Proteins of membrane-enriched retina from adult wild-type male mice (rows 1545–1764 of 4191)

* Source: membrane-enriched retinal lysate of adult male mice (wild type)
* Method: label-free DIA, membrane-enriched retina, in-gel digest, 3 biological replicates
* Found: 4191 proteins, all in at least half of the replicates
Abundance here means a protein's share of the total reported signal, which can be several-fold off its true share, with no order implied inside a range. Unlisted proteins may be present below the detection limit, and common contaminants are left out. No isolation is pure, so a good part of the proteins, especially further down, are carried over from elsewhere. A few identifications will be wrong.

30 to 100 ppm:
* A2m (Alpha-2-macroglobulin-P) [Q6GQT1]	annotated in: secreted
* Abca5 (Cholesterol transporter ABCA5) [Q8K448]	annotated in: Golgi and lysosome
* Abcd3 (ATP-binding cassette sub-family D member 3) [P55096]	annotated in: peroxisome
* Abcf2 (ATP-binding cassette sub-family F member 2) [Q99LE6]
* Abi1 (Abl interactor 1) [Q8CBW3]	annotated in: cytoplasm and nucleus
* Abi2 (Abl interactor 2) [P62484]	annotated in: cell projection and lamellipodium
* Adgrl3 (Adhesion G protein-coupled receptor L3) [Q80TS3]	annotated in: cell membrane and postsynaptic cell membrane
* Adss1 (Adenylosuccinate synthetase isozyme 1) [P28650]	annotated in: cytoplasm and membrane
* Afdn (Afadin) [Q9QZQ1]	annotated in: cell junction and adherens junction
* Agps (Alkyldihydroxyacetonephosphate synthase, peroxisomal) [Q8C0I1]	annotated in: peroxisome
* Aimp2 (Aminoacyl tRNA synthase complex-interacting multifunctional protein 2) [Q8R010]	annotated in: cytoplasm and cytosol
* Alg11 (GDP-Man:Man(3)GlcNAc(2)-PP-Dol alpha-1,2-mannosyltransferase) [Q3TZM9]	annotated in: endoplasmic reticulum
* Ank1 (Ankyrin-1) [Q02357]	annotated in: cytoplasm and cytoskeleton
* Ano2 (Anoctamin-2) [Q8CFW1]	annotated in: cell membrane
* Anxa4 (Annexin A4) [P97429]	annotated in: zymogen granule membrane
* Ap3d1 (AP-3 complex subunit delta-1) [O54774]	annotated in: cytoplasm and Golgi
* Apmap (Adipocyte plasma membrane-associated protein) [Q9D7N9]	annotated in: membrane
* Arhgdia (Rho GDP-dissociation inhibitor 1) [Q99PT1]	annotated in: cytoplasm
* Arl6 (ADP-ribosylation factor-like protein 6) [O88848]	annotated in: cell projection and cilium membrane
* Arvcf (Splicing regulator ARVCF) [P98203]	annotated in: cell junction and adherens junction
* Asph (Aspartyl/asparaginyl beta-hydroxylase) [Q8BSY0]	annotated in: endoplasmic reticulum and sarcoplasmic reticulum membrane
* Atl2 (Atlastin-2) [Q6PA06]	annotated in: endoplasmic reticulum
* Atp5mk (ATP synthase F(0) complex subunit k, mitochondrial) [Q78IK2]	annotated in: mitochondrion
* Bpnt1 (3'(2'),5'-bisphosphate nucleotidase 1) [Q9Z0S1]
* Cacna2d4 (Voltage-dependent calcium channel subunit alpha-2/delta-4) [Q5RJF7]	annotated in: membrane
* Cadm4 (Cell adhesion molecule 4) [Q8R464]	annotated in: membrane
* Camk2a (Calcium/calmodulin-dependent protein kinase type II subunit alpha) [P11798]	annotated in: cytoplasm and synapse
* Capza1 (F-actin-capping protein subunit alpha-1) [P47753]	annotated in: cytoplasm and cytoskeleton
* Cat (Catalase) [P24270]	annotated in: peroxisome
* Cbr4 (3-oxoacyl-[acyl-carrier-protein] reductase) [Q91VT4]	annotated in: mitochondrion
* Cd200 (OX-2 membrane glycoprotein) [O54901]	annotated in: cell membrane
* Cdc42 (Cell division control protein 42 homolog) [P60766]	annotated in: cell membrane and midbody
* Cdk5rap3 (CDK5 regulatory subunit-associated protein 3) [Q99LM2]	annotated in: endoplasmic reticulum and cytoplasm
* Cept1 (Choline/ethanolaminephosphotransferase 1) [Q8BGS7]	annotated in: endoplasmic reticulum and nucleus
* Chchd2 (Coiled-coil-helix-coiled-coil-helix domain-containing protein 2) [Q9D1L0]	annotated in: nucleus and mitochondrion
* Cisd1 (CDGSH iron-sulfur domain-containing protein 1) [Q91WS0]	annotated in: mitochondrion
* Cisd2 (CDGSH iron-sulfur domain-containing protein 2) [Q9CQB5]	annotated in: endoplasmic reticulum and mitochondrion
* Clstn1 (Calsyntenin-1) [Q9EPL2]	annotated in: postsynaptic cell membrane and endoplasmic reticulum
* Cmpk1 (UMP-CMP kinase) [Q9DBP5]	annotated in: nucleus and cytoplasm
* Cmpk2 (UMP-CMP kinase 2, mitochondrial) [Q3U5Q7]	annotated in: mitochondrion
* Cntnap2 (Contactin-associated protein-like 2) [Q9CPW0]	annotated in: membrane and cell projection
* Comt (Catechol O-methyltransferase) [O88587]	annotated in: cytoplasm and cell membrane
* Cpsf3 (Cleavage and polyadenylation specificity factor subunit 3) [Q9QXK7]	annotated in: nucleus
* Cpt1c (Palmitoyl thioesterase CPT1C) [Q8BGD5]	annotated in: synapse and cell projection
* Cryba1 (Beta-crystallin A1) [P02525]
* Crygb (Gamma-crystallin B) [P04344]
* Cstf2 (Cleavage stimulation factor subunit 2) [Q8BIQ5]	annotated in: nucleus
* Cstf3 (Cleavage stimulation factor subunit 3) [Q99LI7]	annotated in: nucleus
* Cul9 (Cullin-9) [Q80TT8]	annotated in: cytoplasm
* Dap3 (Small ribosomal subunit protein mS29) [Q9ER88]	annotated in: mitochondrion
* Dbt (Lipoamide acyltransferase component of branched-chain alpha-keto acid dehydrogenase complex, mitochondrial) [P53395]	annotated in: mitochondrion
* Ddx39a (ATP-dependent RNA helicase DDX39A) [Q8VDW0]	annotated in: nucleus and cytoplasm
* Derpc (Decreased expression in renal and prostate cancer protein) [P0CG14]	annotated in: nucleus
* Dlg3 (Disks large homolog 3) [P70175]
* Dnm2 (Dynamin-2) [P39054]	annotated in: cytoplasm and cytoskeleton
* Dock4 (Dedicator of cytokinesis protein 4) [P59764]	annotated in: cell membrane and cytoplasm
* Dock7 (Dedicator of cytokinesis protein 7) [Q8R1A4]	annotated in: cell projection and axon
* Dock9 (Dedicator of cytokinesis protein 9) [Q8BIK4]	annotated in: endomembrane system
* Dpp7 (Dipeptidyl peptidase 2) [Q9ET22]	annotated in: lysosome and cytoplasmic vesicle
* Dstn (Destrin) [Q9R0P5]
* Dync1i1 (Cytoplasmic dynein 1 intermediate chain 1) [O88485]	annotated in: cytoplasm and chromosome
* Eif3k (Eukaryotic translation initiation factor 3 subunit K) [Q9DBZ5]	annotated in: nucleus and cytoplasm
* Elfn1 (Protein ELFN1) [Q8C8T7]	annotated in: membrane and cell projection
* Emc2 (ER membrane protein complex subunit 2) [Q9CRD2]	annotated in: endoplasmic reticulum
* Enah (Protein enabled homolog) [Q03173]	annotated in: cytoplasm and cytoskeleton
* Ermp1 (Endoplasmic reticulum metallopeptidase 1) [Q3UVK0]	annotated in: endoplasmic reticulum
* Etf1 (Eukaryotic peptide chain release factor subunit 1) [Q8BWY3]	annotated in: cytoplasm
* Ethe1 (Persulfide dioxygenase ETHE1, mitochondrial) [Q9DCM0]	annotated in: cytoplasm and nucleus
* Faim (Fas apoptotic inhibitory molecule 1) [Q9WUD8]	annotated in: cytoplasm
* Fdxr (NADPH:adrenodoxin oxidoreductase, mitochondrial) [Q61578]	annotated in: mitochondrion
* Fry (Protein furry homolog) [E9Q8I9]	annotated in: cytoplasm and cytoskeleton
* Gart (Trifunctional purine biosynthetic protein adenosine-3) [Q64737]
* Gbe1 (1,4-alpha-glucan-branching enzyme) [Q9D6Y9]
* Gcdh (Glutaryl-CoA dehydrogenase, mitochondrial) [Q60759]	annotated in: mitochondrion
* Gnai3 (Guanine nucleotide-binding protein G(i) subunit alpha-3) [Q9DC51]	annotated in: cytoplasm and cell membrane
* Gria4 (Glutamate receptor 4) [Q9Z2W8]	annotated in: cell membrane and postsynaptic cell membrane
* Gstm1 (Glutathione S-transferase Mu 1) [P10649]	annotated in: cytoplasm
* Gsto1 (Glutathione S-transferase omega-1) [O09131]	annotated in: cytoplasm and cytosol
* Gyg1 (Glycogenin-1) [Q9R062]	annotated in: cytoplasm and nucleus
* Hagh (Hydroxyacylglutathione hydrolase, mitochondrial) [Q99KB8]	annotated in: mitochondrion and cytoplasm
* Herc2 (E3 ubiquitin-protein ligase HERC2) [Q4U2R1]	annotated in: cytoplasm and cytoskeleton
* Hgs (Hepatocyte growth factor-regulated tyrosine kinase substrate) [Q99LI8]	annotated in: cytoplasm and early endosome membrane
* Hm13 (Signal peptide peptidase) [Q9D8V0]	annotated in: endoplasmic reticulum and membrane
* Hpcal1 (Hippocalcin-like protein 1) [P62748]	annotated in: membrane
* Hspa14 (Heat shock 70 kDa protein 14) [Q99M31]	annotated in: cytoplasm and cytosol
* Htatsf1 (17S U2 SnRNP complex component HTATSF1) [Q8BGC0]	annotated in: nucleus and chromosome
* Htt (Huntingtin) [P42859]	annotated in: cytoplasm and nucleus
* Ipo5 (Importin-5) [Q8BKC5]	annotated in: cytoplasm and nucleus
* Kif5b (Kinesin-1 heavy chain) [Q61768]	annotated in: cytoplasm and cytoskeleton
* Kifbp (KIF-binding protein) [Q6ZPU9]	annotated in: cytoplasm and cytoskeleton
* Krt19 (Keratin, type I cytoskeletal 19) [P19001]
* Lamp2 (Lysosome-associated membrane glycoprotein 2) [P17047]	annotated in: lysosome and endosome membrane
* Lars1 (Leucine--tRNA ligase, cytoplasmic) [Q8BMJ2]	annotated in: cytoplasm
* Lasp1 (LIM and SH3 domain protein 1) [Q61792]	annotated in: cytoplasm and cell cortex
* Lclat1 (Lysocardiolipin acyltransferase 1) [Q3UN02]	annotated in: endoplasmic reticulum
* Lman2l (VIP36-like protein) [P59481]	annotated in: endoplasmic reticulum and Golgi
* Lpgat1 (Acyl-CoA:lysophosphatidylglycerol acyltransferase 1) [Q91YX5]	annotated in: endoplasmic reticulum
* Lrit3 (Leucine-rich repeat, immunoglobulin-like domain and transmembrane domain-containing protein 3) [W8DXL4]	annotated in: cell projection and dendrite
* Lrrc47 (Leucine-rich repeat-containing protein 47) [Q505F5]
* M6pr (Cation-dependent mannose-6-phosphate receptor) [P24668]	annotated in: lysosome
* Madd (MAP kinase-activating death domain protein) [Q80U28]	annotated in: cell membrane and cytoplasm
* Map2k1 (Dual specificity mitogen-activated protein kinase kinase 1) [P31938]	annotated in: cytoplasm and cytoskeleton
* Marcks (Myristoylated alanine-rich C-kinase substrate) [P26645]	annotated in: cell membrane and cytoplasm
* Mavs (Mitochondrial antiviral-signaling protein) [Q8VCF0]	annotated in: mitochondrion and peroxisome
* Mccc2 (Methylcrotonoyl-CoA carboxylase beta chain, mitochondrial) [Q3ULD5]	annotated in: mitochondrion
* Mdga2 (MAM domain-containing glycosylphosphatidylinositol anchor protein 2) [P60755]	annotated in: cell membrane
* Mia2 (Melanoma inhibitory activity protein 2) [Q91ZV0]	annotated in: endoplasmic reticulum
* Mink1 (Misshapen-like kinase 1) [Q9JM52]	annotated in: cytoplasm and postsynaptic density
* Mlf2 (Myeloid leukemia factor 2) [Q99KX1]	annotated in: cytoplasm and nucleus
* Mob4 (MOB-like protein phocein) [Q6PEB6]	annotated in: cytoplasm and perinuclear region
* Mpdu1 (Mannose-P-dolichol utilization defect 1 protein) [Q9R0Q9]	annotated in: membrane
* Mrpl37 (Large ribosomal subunit protein mL37) [Q921S7]	annotated in: mitochondrion
* Msi1 (RNA-binding protein Musashi homolog 1) [Q61474]	annotated in: cytoplasm and nucleus
* Myo18a (Unconventional myosin-XVIIIa) [Q9JMH9]	annotated in: Golgi and cytoplasm
* Naa25 (N-alpha-acetyltransferase 25, NatB auxiliary subunit) [Q8BWZ3]	annotated in: cytoplasm
* Naxd (ATP-dependent (S)-NAD(P)H-hydrate dehydratase) [Q9CZ42]	annotated in: mitochondrion
* Ncdn (Neurochondrin) [Q9Z0E0]	annotated in: cytoplasm and cytosol
* Nckap1 (Nck-associated protein 1) [P28660]	annotated in: cell membrane and cell projection
* Ncstn (Nicastrin) [P57716]	annotated in: membrane and cytoplasmic vesicle membrane
* Ndufa2 (NADH dehydrogenase [ubiquinone] 1 alpha subcomplex subunit 2) [Q9CQ75]	annotated in: mitochondrion
* Ndufa5 (NADH dehydrogenase [ubiquinone] 1 alpha subcomplex subunit 5) [Q9CPP6]	annotated in: mitochondrion
* Ndufa8 (NADH dehydrogenase [ubiquinone] 1 alpha subcomplex subunit 8) [Q9DCJ5]	annotated in: mitochondrion
* Nedd4 (E3 ubiquitin-protein ligase NEDD4) [P46935]	annotated in: cytoplasm and nucleus
* Neo1 (Neogenin) [P97798]	annotated in: cell membrane
* Nfu1 (NFU1 iron-sulfur cluster scaffold homolog, mitochondrial) [Q9QZ23]	annotated in: mitochondrion and cytoplasm
* Nup133 (Nuclear pore complex protein Nup133) [Q8R0G9]	annotated in: nucleus and nuclear pore complex
* Ola1 (Obg-like ATPase 1) [Q9CZ30]	annotated in: cytoplasm and nucleus
* Padi2 (Protein-arginine deiminase type-2) [Q08642]	annotated in: cytoplasm
* Pcyt1a (Choline-phosphate cytidylyltransferase A) [P49586]	annotated in: cytoplasm and cytosol
* Pde6c (Cone cGMP-specific 3',5'-cyclic phosphodiesterase subunit alpha') [Q91ZQ1]	annotated in: cell membrane
* Pdpr (Pyruvate dehydrogenase phosphatase regulatory subunit, mitochondrial) [Q7TSQ8]	annotated in: mitochondrion
* Pdxdc1 (Pyridoxal-dependent decarboxylase domain-containing protein 1) [Q99K01]
* Pgm2l1 (Glucose 1,6-bisphosphate synthase) [Q8CAA7]	annotated in: cytoplasm and cytosol
* Pgp (Glycerol-3-phosphate phosphatase) [Q8CHP8]
* Phyhipl (Phytanoyl-CoA hydroxylase-interacting protein-like) [Q8BGT8]
* Pi4k2a (Phosphatidylinositol 4-kinase type 2-alpha) [Q2TBE6]	annotated in: Golgi and membrane raft
* Picalm (Phosphatidylinositol-binding clathrin assembly protein) [Q7M6Y3]	annotated in: cell membrane and membrane
* Pip4k2b (Phosphatidylinositol 5-phosphate 4-kinase type-2 beta) [Q80XI4]	annotated in: endoplasmic reticulum and cell membrane
* Pkp1 (Plakophilin-1) [P97350]	annotated in: nucleus and cytoplasm
* Plcd3 (1-phosphatidylinositol 4,5-bisphosphate phosphodiesterase delta-3) [Q8K2J0]	annotated in: membrane and cytoplasm
* Plscr1 (Phospholipid scramblase 1) [Q9JJ00]	annotated in: cell membrane and nucleus
* Plscr3 (Phospholipid scramblase 3) [Q9JIZ9]	annotated in: mitochondrion and nucleus
* Plxnb1 (Plexin-B1) [Q8CJH3]	annotated in: cell membrane
* Pnpt1 (Polyribonucleotide nucleotidyltransferase 1, mitochondrial) [Q8K1R3]	annotated in: cytoplasm and mitochondrion
* Poldip3 (Polymerase delta-interacting protein 3) [Q8BG81]	annotated in: nucleus and cytoplasm
* Polr2a (DNA-directed RNA polymerase II subunit RPB1) [P08775]	annotated in: nucleus and cytoplasm
* Ppm1e (Protein phosphatase 1E) [Q80TL0]	annotated in: nucleus and cytoplasm
* Ppox (Protoporphyrinogen oxidase) [P51175]	annotated in: mitochondrion
* Ppp1ca (Serine/threonine-protein phosphatase PP1-alpha catalytic subunit) [P62137]	annotated in: cytoplasm and nucleus
* Ppp2r5e (Serine/threonine-protein phosphatase 2A 56 kDa regulatory subunit epsilon isoform) [Q61151]	annotated in: cytoplasm
* Prkar2b (cAMP-dependent protein kinase type II-beta regulatory subunit) [P31324]	annotated in: cytoplasm and cell membrane
* Prpf38a (Pre-mRNA-splicing factor 38A) [Q4FK66]	annotated in: nucleus
* Prpf38b (Pre-mRNA-splicing factor 38B) [Q80SY5]	annotated in: nucleus
* Purg (Purine-rich element-binding protein gamma) [Q8R4E6]	annotated in: nucleus
* Rab27b (Ras-related protein Rab-27B) [Q99P58]	annotated in: membrane and late endosome
* Rbfox2 (RNA binding protein fox-1 homolog 2) [Q8BP71]	annotated in: nucleus and cytoplasm
* Rbm15 (RNA-binding protein 15) [Q0VBL3]	annotated in: nucleus and nucleoplasm
* Rbm17 (Splicing factor 45) [Q8JZX4]	annotated in: nucleus
* Rbm3 (RNA-binding protein 3) [O89086]	annotated in: nucleus and cytoplasm
* Rdh5 (Retinol dehydrogenase 5) [O55240]	annotated in: endoplasmic reticulum
* Rgs6 (Regulator of G-protein signaling 6) [Q9Z2H2]	annotated in: cytoplasm and cytosol
* Rhob (Rho-related GTP-binding protein RhoB) [P62746]	annotated in: late endosome membrane and cell membrane
* Rpl35 (Large ribosomal subunit protein uL29) [Q6ZWV7]	annotated in: cytoplasm
* Rpl36a (Large ribosomal subunit protein eL42) [P83882]	annotated in: cytoplasm
* Rps24 (Small ribosomal subunit protein eS24) [P62849]	annotated in: cytoplasm and nucleus
* Rptor (Regulatory-associated protein of mTOR) [Q8K4Q0]	annotated in: cytoplasm and lysosome
* Rtbdn (Retbindin) [Q8QZY4]	annotated in: secreted and extracellular space
* Sez6l (Seizure 6-like protein) [Q6P1D5]	annotated in: cell membrane and endoplasmic reticulum
* Sgip1 (SH3-containing GRB2-like protein 3-interacting protein 1) [Q8VD37]	annotated in: membrane and clathrin-coated pit
* Sh3glb1 (Endophilin-B1) [Q9JK48]	annotated in: cytoplasm and Golgi
* Slc12a2 (Solute carrier family 12 member 2) [P55012]	annotated in: basolateral cell membrane
* Slc16a3 (Monocarboxylate transporter 4) [P57787]	annotated in: cell membrane and basolateral cell membrane
* Slc25a13 (Electrogenic aspartate/glutamate antiporter SLC25A13, mitochondrial) [Q9QXX4]	annotated in: mitochondrion
* Slc25a29 (Mitochondrial basic amino acids transporter) [Q8BL03]	annotated in: mitochondrion
* Slc25a35 (Solute carrier family 25 member 35) [Q5SWT3]	annotated in: mitochondrion
* Slc44a1 (Choline transporter-like protein 1) [Q6X893]	annotated in: cell membrane and mitochondrion
* Slc4a8 (Electroneutral sodium bicarbonate exchanger 1) [Q8JZR6]	annotated in: cell membrane and apical cell membrane
* Slc7a8 (Large neutral amino acids transporter small subunit 2) [Q9QXW9]	annotated in: cell membrane and basolateral cell membrane
* Smc1a (Structural maintenance of chromosomes protein 1A) [Q9CU62]	annotated in: nucleus and chromosome
* Smc3 (Structural maintenance of chromosomes protein 3) [Q9CW03]	annotated in: nucleus and chromosome
* Snrpd2 (Small nuclear ribonucleoprotein Sm D2) [P62317]	annotated in: cytoplasm and cytosol
* Snw1 (SNW domain-containing protein 1) [Q9CSN1]	annotated in: nucleus
* Sorbs2 (Sorbin and SH3 domain-containing protein 2) [Q3UTJ2]	annotated in: cytoplasm and perinuclear region
* Spg7 (Mitochondrial inner membrane m-AAA protease component paraplegin) [Q3ULF4]	annotated in: mitochondrion
* Srp68 (Signal recognition particle subunit SRP68) [Q8BMA6]	annotated in: cytoplasm and nucleus
* Ssr4 (Translocon-associated protein subunit delta) [Q62186]	annotated in: endoplasmic reticulum
* Strip1 (Striatin-interacting protein 1) [Q8C079]	annotated in: cytoplasm
* Strn3 (Striatin-3) [Q9ERG2]	annotated in: cytoplasm and membrane
* Stx16 (Syntaxin-16) [Q8BVI5]	annotated in: Golgi
* Surf4 (Surfeit locus protein 4) [Q64310]	annotated in: endoplasmic reticulum and Golgi
* Syne1 (Nesprin-1) [Q6ZWR6]	annotated in: nucleus and cytoplasm
* Tars3 (Threonine--tRNA ligase 2, cytoplasmic) [Q8BLY2]	annotated in: cytoplasm and nucleus
* Tmco1 (Calcium load-activated calcium channel) [Q921L3]	annotated in: endoplasmic reticulum and Golgi
* Tmpo (Lamina-associated polypeptide 2, isoforms alpha/zeta) [Q61033]	annotated in: nucleus and chromosome
* Tmx4 (Thioredoxin-related transmembrane protein 4) [Q8C0L0]	annotated in: nucleus and endoplasmic reticulum
* Tor1aip2 (Torsin-1A-interacting protein 2) [Q8BYU6]	annotated in: endoplasmic reticulum and nucleus
* Tpp1 (Tripeptidyl-peptidase 1) [O89023]	annotated in: lysosome and melanosome
* Tpp2 (Tripeptidyl-peptidase 2) [Q64514]	annotated in: cytoplasm and nucleus
* Trappc1 (Trafficking protein particle complex subunit 1) [Q5NCF2]	annotated in: Golgi and endoplasmic reticulum
* Trappc4 (Trafficking protein particle complex subunit 4) [Q9ES56]	annotated in: postsynaptic cell membrane and Golgi
* Trappc5 (Trafficking protein particle complex subunit 5) [Q9CQA1]	annotated in: Golgi and endoplasmic reticulum
* Trim3 (Tripartite motif-containing protein 3) [Q9R1R2]	annotated in: cytoplasm and early endosome
* Tst (Thiosulfate sulfurtransferase) [P52196]	annotated in: mitochondrion
* Ttc28 (Tetratricopeptide repeat protein 28) [Q80XJ3]	annotated in: cytoplasm and cytoskeleton
* Txndc5 (Thioredoxin domain-containing protein 5) [Q91W90]	annotated in: endoplasmic reticulum
* Ubap2l (Ubiquitin-associated protein 2-like) [Q80X50]	annotated in: nucleus and chromosome
* Ugp2 (UTP--glucose-1-phosphate uridylyltransferase) [Q91ZJ5]	annotated in: cytoplasm
* Usp9x (Ubiquitin carboxyl-terminal hydrolase 9X) [P70398]	annotated in: cytoplasm and cytosol
* Vcam1 (Vascular cell adhesion protein 1) [P29533]	annotated in: cell membrane and secreted
* Vps13c (Intermembrane lipid transfer protein VPS13C) [Q8BX70]	annotated in: mitochondrion and lipid droplet
* Vps41 (Vacuolar protein sorting-associated protein 41 homolog) [Q5KU39]	annotated in: endosome membrane and late endosome membrane
* Vsnl1 (Visinin-like protein 1) [P62761]
* Vtn (Vitronectin) [P29788]	annotated in: secreted and extracellular space
* Wars1 (Tryptophan--tRNA ligase, cytoplasmic) [P32921]	annotated in: cytoplasm
* Wbp11 (WW domain-binding protein 11) [Q923D5]	annotated in: nucleus and cytoplasm
* Xab2 (Pre-mRNA-splicing factor SYF1) [Q9DCD2]	annotated in: nucleus
* Xrn2 (5'-3' exoribonuclease 2) [Q9DBR1]	annotated in: nucleus and nucleolus
* Xxylt1 (Xyloside xylosyltransferase 1) [Q3U4G3]	annotated in: endoplasmic reticulum
* Zc3h14 (Zinc finger CCCH domain-containing protein 14) [Q8BJ05]	annotated in: nucleus
* Zcchc8 (Zinc finger CCHC domain-containing protein 8) [Q9CYA6]	annotated in: nucleus and nucleoplasm